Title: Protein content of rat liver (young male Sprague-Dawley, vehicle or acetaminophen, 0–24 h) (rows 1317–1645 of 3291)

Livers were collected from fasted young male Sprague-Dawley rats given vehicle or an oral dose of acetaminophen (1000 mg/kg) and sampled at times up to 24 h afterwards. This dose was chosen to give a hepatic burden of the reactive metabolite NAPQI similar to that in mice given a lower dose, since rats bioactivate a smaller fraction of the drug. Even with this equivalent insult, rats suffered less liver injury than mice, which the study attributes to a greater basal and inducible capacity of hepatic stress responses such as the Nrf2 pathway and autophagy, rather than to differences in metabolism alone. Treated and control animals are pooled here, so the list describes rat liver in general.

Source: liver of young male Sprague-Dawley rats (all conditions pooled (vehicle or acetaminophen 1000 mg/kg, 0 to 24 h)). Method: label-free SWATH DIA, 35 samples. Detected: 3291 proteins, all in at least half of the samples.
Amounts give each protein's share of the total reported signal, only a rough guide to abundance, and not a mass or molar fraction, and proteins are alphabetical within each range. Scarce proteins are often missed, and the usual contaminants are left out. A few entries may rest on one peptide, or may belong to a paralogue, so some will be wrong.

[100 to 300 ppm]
Aak1; Abca8; Abcb10; Abcc2; Abcc6; Acot12; Acp2; Acsm2; Add3; Adgrl2; Adh4; Adi1; Afg1l; Afg3l2; Agt.
Akr1b7; Aldh1a3; Amdhd1; Anxa5; Ap2b1; Apeh; Apex1; Apip; Apoc1; Apoo; Arl3; Arpc3; Atl3; Atp13a1; Atp13a5.
Atp2b1; Atp6v1e1; Atp6v1h; Atxn2; B0BNC9 (Quinone oxidoreductase-like protein 2); Bag1; Bag3; Btf3; Calu; Cap1; Caskin2; Cdc73; Cdh2; Cenpf; Ces1c.
Ces2c; Chmp4b; Clpb; Cndp2; Copg2; Coq5; Coq6; Coq8a; Cp; Csde1; Cse1l; Ctnnb1; Ctr9; Cwf19l1; Cxxc1.
Cyp17a1; Cyp2c70; Cyp4a12; Cyp4f1; Cyp4f4; Cyp8b1; Dars2; Dcn; Ddx17; Ddx19b; Ddx24; Ddx27; Dnajc11; Dock1; Ecm1.
Eef1e1; Eftud2; Egfr; Eif2a; Eif3j; Eif4g1; Elob; Engase; Ergic1; Fads1; Fads2; Faf1; Fam114a1; Fam120a; Farsb.
Fdxr; Fggy; Fkbp1a; Fkbp5; Fkbp8; Fmnl3; Fmo1; Fn1; Ftl1/Ripor2; G3bp1; G6pdx; Gak; Galnt2; Gapvd1; Ggct.
Ghitm; Glod4; Glyr1; Gnb1; Gss; Gstm7; Hectd1; Hectd3; Hexb; Hint2; Hnrnpf; Hnrnph2; Hnrnpl; Hnrnpul1; Hp1bp3.
Hs6st1; Hsd17b6; Iars2; Icam1; Igf2bp3; Ilf3; Impa1; Ints7; Itgb3; Itih2; Itih3; Jup; L2hgdh; Lgals9; Lima1.
Lman2; LOC100362216; LOC100912618; LOC691083; Lonp2; Lratd2; Lum; Lyve1; Man1a2; Map4; Marco; Mars; Matr3; Mbl1; Mlec.
Mocs3; Mogs; Mrpl37; Mrpl50; Mrps36; Msn; Mvd; Myh14; Myo1d; Myo1e; Naa16; Naga; Napa; Nars; Nasp.
Naxe; Nbn; Nckap1l; Ncln; Ndufb9; Ndufc2; Nedd8; Nip7; Nipsnap3b; Nln; Nme1; Nop10; Nucb1; Nudc; Nudt5.
Nup205; Nup58; Otub2; P3h1; Pabpc4; Papss2; Pard3; Patl1; Pdcd6; Pdf; Pdhx; Picalm; Pikfyve; Pipox; Pir.
Pitpnb; Pkp2; Plaa; Plpbp; Pmpca; Pmpcb; Polr1b; Ppcs; Ppif; Ppp5c; Prkar2a; Prpf8; Psat1; Psma2; Psmb4.
Psmc2; Psmd12; Psmd5; Psmd6; Ptgr2; Ptpn9; Purb; Pwp2; Pycr3; Qars1; Rab2a; Rab5c; Rab6a; Rai14; Rbm25l1.
Rbm26; RGD1306556; RGD1561277; Rnf20; Rnpep; Rpl36a; Rpl8; Rprd1b; Rps28; Rtca; Rtn4ip1; Samm50; Scrib; Sdsl; Sepsecs.
Septin2; Serpinb1a; Serpinc1; Sf3b3; Sh3glb1; Shc1; Sin3a; Sirt3; Slc25a40; Snrpd2; Sntb1; Snx3; Soat2; Spg7; Spryd4.
Sri; Ssb; Stat1; Stat5b; Steap3; Stx17; Sumf1; Swap70; Syvn1; Tbc1d17; Tbc1d8b; Tfam; Thbs1; Tjp1; Tmem205.
Tmpo; Tmt1b; Tns1; Top2a; Top3b; Tpr; Trip12; Trnt1; Tubb2a; Txn2; Uba6; Ubl4a; Ubxn4; Ufl1; Urod.
Usp5; Vps13d; Vps35l; Wdr1; Zfp598.

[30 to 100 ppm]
Acot1; Akap2; Amfr; Ap1b1; Ap1m1; Arf3/Arf1; C4bpa; Cc2d1a; Ccs; Cmas; Creg1; Csnk1a1; Ddi2; Ddx39b; Dnph1; Eif2s3; H2ac18; Keg1; Khdrbs1; Lamp2; Lars; Magoh; Mrpl10; Mrpl54; Pam16; Pctp.
Pelo; Pfas; Pitpna; Rbm39; Slc2a2; Smu1; Stoml2; Tagln2; Tfrc; Tra2b; Twf1; Ubr2; Ugt2b.